Title: AAA-ATPase At1g43910 (At1g43910) in Arabidopsis thaliana [Q9LP11]

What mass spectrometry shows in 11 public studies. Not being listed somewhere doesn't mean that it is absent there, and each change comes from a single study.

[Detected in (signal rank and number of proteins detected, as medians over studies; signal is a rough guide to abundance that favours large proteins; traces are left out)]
- root; no. 2300 of 7600 (3 studies, 1100 to 5000)
- cell suspension culture; no. 1900 of 4800 (1 study)
- shoot; no. 2500 of 5300 (2 studies, 1500 to 3600)
- whole plant; no. 4300 of 6300 (3 studies, 2100 to 6700)

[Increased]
- ciaf1-1 mutant vs wild type Col-0, in leaves of mature rosette of Arabidopsis thaliana: 1.5× (n=2)
- snap33-1 mutant vs wild type, in 12-day-old Arabidopsis thaliana seedlings: 2.5× (n=3)
- nitrogen starvation vs control with nitrogen, in Arabidopsis thaliana Col-0 plants: 1.8× (n=4)
- nitrogen starvation vs control with nitrogen, in atg5 knockout, in Arabidopsis thaliana plants: 5.9× (n=4)
- nitrogen starvation vs control with nitrogen, in atg7 knockout, in Arabidopsis thaliana plants: 6× (n=4)
- nitrogen starvation vs control with nitrogen, in atg8 nine-gene mutant, in Arabidopsis thaliana plants: 3.8× (n=4)

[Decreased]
- 10 mM KNO3 vs 1 mM KNO3, in Col-0 wild type, in roots of 11-day-old Arabidopsis thaliana seedlings: 1.8× (n=4)

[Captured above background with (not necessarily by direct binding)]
- EDS1-YFP pull-down vs TRB1-GFP pull-down, in anti-GFP pull-downs from nuclei-enriched leaf fractions of Arabidopsis thaliana plants infiltrated with Pseudomonas syringae pv. tomato DC3000 avrRps4: 3.3× (n=4)